**Pancreatic islet proteome of male mice homozygous for the Pdx1 P33T mutation compared with wild-type littermates**

PDX1 is a homeobox transcription factor needed for pancreas development and for beta-cell identity and insulin gene expression. In humans, the P33T substitution in its transactivation domain causes a form of maturity-onset diabetes of the young, yet mice carrying it showed no diabetic phenotype. Islets were isolated from 14-week-old chow-fed male mice carrying the P33T change on both Pdx1 alleles, made by CRISPR-Cas9 editing, and from wild-type littermates. They were cultured briefly and then compared by label-free DIA mass spectrometry.

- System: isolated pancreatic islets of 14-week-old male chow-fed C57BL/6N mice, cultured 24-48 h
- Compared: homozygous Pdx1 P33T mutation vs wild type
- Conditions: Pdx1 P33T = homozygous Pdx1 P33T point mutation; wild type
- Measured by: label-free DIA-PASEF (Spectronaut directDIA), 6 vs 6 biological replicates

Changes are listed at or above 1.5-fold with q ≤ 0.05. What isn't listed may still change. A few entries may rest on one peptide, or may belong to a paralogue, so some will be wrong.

Of 8481 proteins tested, 3 were higher and 3 lower in “Pdx1 P33T” than in “wild type”.

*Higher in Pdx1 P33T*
gene	description	fold_change	consistent_replicates	q
Prkar1b	cAMP-dependent protein kinase type I-beta regulatory subunit	2.1x	6/6	0.03
Prss23	Serine protease 23	2x	6/6	0.02
Gatm	Glycine amidinotransferase, mitochondrial	1.6x	6/6	0.03

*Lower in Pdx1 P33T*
gene	description	fold_change	consistent_replicates	q
Jpt1	Jupiter microtubule associated homolog 1	1.8x	6/6	0.02

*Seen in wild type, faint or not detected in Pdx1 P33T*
gene_name	protein_name	replicates_detected
Osbpl5	Oxysterol-binding protein-related protein 5	6/6
Acot6	Acyl-coenzyme A thioesterase 6	5/6

The mutation leaves the islet proteome nearly unchanged, consistent with these mice having normal glucose homeostasis. Jpt1 and Osbpl5 are lower in the mutant islets, and the study reports Osbpl5 as lower at the transcript level as well. With so few proteins changing, single proteins such as the PKA regulatory subunit Prkar1b or Gatm should be read cautiously rather than as evidence of a broad pathway shift.